**Fkbp14 – peptidylprolyl isomerase, Rattus norvegicus**

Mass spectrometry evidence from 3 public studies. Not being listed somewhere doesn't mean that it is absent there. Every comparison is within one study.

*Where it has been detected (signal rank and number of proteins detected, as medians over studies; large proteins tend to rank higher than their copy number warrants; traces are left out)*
bone marrow mesenchymal stromal cells  #1700 of 7300 (1 study)
RCS cells  #1900 of 3400 (1 study)
cardiomyocytes  #2700 of 4000 (1 study)